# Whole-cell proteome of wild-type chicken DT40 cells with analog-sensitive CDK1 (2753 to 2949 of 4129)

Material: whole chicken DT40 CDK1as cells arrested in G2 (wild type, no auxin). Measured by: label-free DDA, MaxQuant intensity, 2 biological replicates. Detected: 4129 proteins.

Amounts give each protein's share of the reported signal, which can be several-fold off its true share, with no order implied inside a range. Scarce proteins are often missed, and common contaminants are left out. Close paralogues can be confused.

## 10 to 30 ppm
A0A8V0WZV8 (Abhydrolase domain containing 16A, phospholipase); A0A8V0Z8C1 (CH033); AAR2 (Protein AAR2 homolog); ADD1 (Adducin 1); ARHGAP31 (Rho GTPase activating protein 31); ASCC1 (Activating signal cointegrator 1 complex subunit 1); ASCC2 (Activating signal cointegrator 1 complex subunit 2); ATG5 (Autophagy protein 5); BCL11A (B-cell CLL/lymphoma 11A); BLOC1S1 (Biogenesis of lysosome-related organelles complex 1 subunit 1); BRD2 (Bromodomain-containing protein 2); C18orf32 (CR032 protein); C4BPM (Complement component 4 binding protein, membrane); CAMLG (Guided entry of tail-anchored proteins factor); CBX1 (Chromobox 1); CCS (Superoxide dismutase); CD2AP (CD2 associated protein); CD3D (CD3d molecule); CD63 (CD63 molecule); CD81 (Tetraspanin); CDAN1 (Codanin-1 C-terminal domain-containing protein).
CFL2 (Cofilin-2); CHD1 (Chromodomain-helicase-DNA-binding protein 1); CHD1L (Chromodomain helicase DNA binding protein 1 like); CHKA (ethanolamine kinase); CHST2 (Sulfotransferase); CNOT6 (poly(A)-specific ribonuclease); COG1 (Conserved oligomeric Golgi complex subunit 1); COIL (Coilin); COMMD6 (COMM domain-containing protein 6); COX7A2L (Cytochrome c oxidase subunit 7A2 like); CYTH1 (Cytohesin 1); DOCK11 (Dedicator of cytokinesis 11); EPS15L1 (Epidermal growth factor receptor substrate 15-like 1); ERGIC3 (Endoplasmic reticulum-Golgi intermediate compartment protein); EXOG (Exo/endonuclease G); FMC1 (Protein FMC1 homolog); FYTTD1 (UAP56-interacting factor); GABARAPL2 (GABA type A receptor associated protein like 2); GBA2 (Non-lysosomal glucosylceramidase); GCC2 (GRIP and coiled-coil domain containing 2); GGPS1 (Geranylgeranyl diphosphate synthase 1).
GNE (Glucosamine (UDP-N-acetyl)-2-epimerase/N-acetylmannosamine kinase); GNS (N-acetylglucosamine-6-sulfatase); GPKOW (G-patch domain and KOW motifs-containing protein); GTF2E2 (Transcription initiation factor IIE subunit beta); HDAC10 (Histone deacetylase 10); HDGFRP2 (Hepatoma-derived growth factor-related protein 2); HECTD4 (HECT domain E3 ubiquitin protein ligase 4); HTT (Huntingtin); HUS1 (Checkpoint protein); HVCN1 (Voltage-gated hydrogen channel 1); IRAK2 (Interleukin-1 receptor-associated kinase-like 2); ITGB2 (Integrin beta); JAK1 (Tyrosine-protein kinase); LACTB2 (Endoribonuclease LACTB2); LASP1 (LIM and SH3 domain protein 1); LIAS (Lipoyl synthase, mitochondrial); LOC424919 (Deoxyribodipyrimidine photo-lyase); MARCHF5 (E3 ubiquitin-protein ligase MARCHF5); MARF1 (Meiosis regulator and mRNA stability factor 1); MBD2 (Methyl-CpG-binding domain protein 2); MCCC1 (Methylcrotonoyl-CoA carboxylase 1).
MIA2 (SH3 domain-containing protein); MINOS1 (MICOS complex subunit MIC10); MON2 (Protein MON2 homolog); MPHOSPH6 (M-phase phosphoprotein 6); MRPL41 (Mitochondrial ribosomal protein L41); MRPL47 (Large ribosomal subunit protein uL29m); MRPS14 (Mitochondrial ribosomal protein S14); MRPS18C (Mitochondrial ribosomal protein S18C); MTMR1 (Phosphatidylinositol-3,5-bisphosphate 3-phosphatase); MYD88 (Myeloid differentiation primary response protein MyD88); NDUFA11 (NADH dehydrogenase [ubiquinone] 1 alpha subcomplex subunit 11); NDUFAF7 (Protein arginine methyltransferase NDUFAF7); NDUFB4 (NADH dehydrogenase [ubiquinone] 1 beta subcomplex subunit 4); NDUFS6 (NADH:ubiquinone oxidoreductase subunit S6); NFATC3 (Nuclear factor of activated T cells 3); NMNAT1 (Retinol binding protein 7); NOP16 (Nucleolar protein 16); NTPCR (Nucleoside-triphosphatase, cancer-related); NUDT15 (Nudix hydrolase 15); ORC4 (Origin recognition complex subunit 4); PDE12 (Phosphodiesterase 12).
PGM3 (Phosphoacetylglucosamine mutase); PMVK (Phosphomevalonate kinase); PPIL4 (Peptidyl-prolyl cis-trans isomerase); PPP2R5A (Serine/threonine protein phosphatase 2A regulatory subunit); PPP2R5C (Protein phosphatase 2 regulatory subunit Bgamma); PRCP (Prolylcarboxypeptidase); PRKAA1 (non-specific serine/threonine protein kinase); PRRC1 (Protein PRRC1); PSMG4 (Proteasome assembly chaperone 4); PTGR2 (Prostaglandin reductase 2); RARS2 (Probable arginine--tRNA ligase, mitochondrial); RBM17 (Splicing factor 45); RBM34 (RNA binding motif protein 34); RIC8B (Synembryn); RIOK1 (Serine/threonine-protein kinase RIO1); RSF1 (Remodeling and spacing factor 1); RUSC1 (RUN and SH3 domain containing 1); SCAMP2 (Secretory carrier-associated membrane protein); SEPHS3 (selenide, water dikinase); SEPTIN12 (Septin 12); SLAMF8 (SLAM family member 8).
SLC6A9 (Solute carrier family 6 member 9); SLC7A6OS (Probable RNA polymerase II nuclear localization protein SLC7A6OS); SMARCD1 (SWI/SNF related, matrix associated, actin dependent regulator of chromatin, subfamily d, member 1); SMN (Survival of motor neuron); SPAST (Spastin); SPTLC1 (Serine palmitoyltransferase 1); STEEP1 (STING ER exit protein); STRIP1 (Striatin interacting protein 1); STRN (Striatin); STX2 (Syntaxin 2); TAF4 (TATA-box binding protein associated factor 4); TATDN1 (Deoxyribonuclease TATDN1); TFDP3 (Transcription factor); TIMM10 (Mitochondrial import inner membrane translocase subunit); TMEM41B (Transmembrane protein 41B); TOE1 (Target of EGR1, exonuclease); TRAPPC11 (Trafficking protein particle complex subunit 11); TRAPPC8 (Trafficking protein particle complex subunit 8); TRMT61A (tRNA (adenine(58)-N(1))-methyltransferase catalytic subunit TRMT61A); TUBGCP4 (Gamma-tubulin complex component); TXNRD2 (thioredoxin-disulfide reductase).
UAP1L1 (UDP-N-acetylglucosamine pyrophosphorylase 1 like 1); UBE2H (E2 ubiquitin-conjugating enzyme); UBFD1 (Ubiquitin family domain containing 1); UNG (Uracil-DNA glycosylase); UPF2 (UPF2 regulator of nonsense mediated mRNA decay); URM1 (Ubiquitin-related modifier 1); USP25 (Ubiquitin specific peptidase 25); VKORC1 (vitamin-K-epoxide reductase (warfarin-sensitive)); VPS13A (Vacuolar protein sorting 13 homolog A); VWDE (von Willebrand factor D and EGF domains); ZC3H13 (Zinc finger CCCH-type containing 13).

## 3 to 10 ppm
5-MCDG (G/T mismatch DNA glycosylase); AAK1 (AP2 associated kinase 1); AKTIP (AKT-interacting protein); ASPH (Aspartate beta-hydroxylase); ASPSCR1 (ASPSCR1, UBX domain containing tether for SLC2A4); ATP2A3 (Sarcoplasmic/endoplasmic reticulum calcium ATPase 3); ATP6AP2 (Renin receptor); ATXN10 (Ataxin-10); CHCHD4 (Coiled-coil-helix-coiled-coil-helix domain containing 4); CLN6 (Ceroid-lipofuscinosis, neuronal 6, late infantile, variant); CSNK1E (Casein kinase I isoform epsilon); CWC15 (CWC15 spliceosome associated protein homolog).
DIS3L2 (DIS3-like exonuclease 2); EEA1 (Early endosome antigen 1); ERCC4 (ERCC excision repair 4, endonuclease catalytic subunit); FHIP2A (FHF complex subunit HOOK interacting protein 2A); GLT1D1 (Glycosyltransferase 1 domain containing 1); GOLM2 (Protein GOLM2); GPX3 (Glutathione peroxidase); GTF3A (Transcription factor IIIA); HECTD3 (HECT domain E3 ubiquitin protein ligase 3); HERPUD1 (Homocysteine inducible ER protein with ubiquitin like domain 1); HYI (Putative hydroxypyruvate isomerase); LOC121106916 (Death domain-associated protein 6).
LOC420860 (Transmembrane protein 14C); MKRN4P (RING-type E3 ubiquitin transferase); MRPL40 (Large ribosomal subunit protein mL40); MRPL42 (Large ribosomal subunit protein mL42); MTF2 (Metal response element binding transcription factor 2); MZT2B (Uncharacterized protein); PAOX (Polyamine oxidase); PARN (Poly(A)-specific ribonuclease PARN); PCM1 (Pericentriolar material 1 protein); PDLIM7 (PDZ and LIM domain protein 7); PUM2 (Pumilio RNA binding family member 2); RAPGEF6 (Rap guanine nucleotide exchange factor 2).
RC3H1 (RING-type E3 ubiquitin transferase); RCC1L (RCC1 like); RDH14 (Retinol dehydrogenase 14); RGS14 (Regulator of G protein signaling 14); RPS19BP1 (Active regulator of SIRT1); SASS6 (Spindle assembly abnormal protein 6 homolog); SCAMP3 (Secretory carrier-associated membrane protein); SLC26A5 (Prestin); SNX17 (Sorting nexin-17); STX12 (Syntaxin 12); TBK1 (TANK binding kinase 1); TDP1 (Tyrosyl-DNA phosphodiesterase 1).
THOC7 (THO complex subunit 7 homolog); TIMM10B (Mitochondrial import inner membrane translocase subunit); TIPRL (TIP41-like protein); TMLHE (Trimethyllysine dioxygenase, mitochondrial); TRAPPC12 (Trafficking protein particle complex subunit 12); TXN2 (Thioredoxin 2); UFM1 (Ubiquitin-fold modifier 1); VPS16 (Vacuolar protein sorting-associated protein 16 homolog); VPS26B (VPS26, retromer complex component B); WIPF1 (WAS/WASL interacting protein family member 1); YTHDC1 (YTH domain-containing family protein); ZNF830 (Zinc finger protein 830).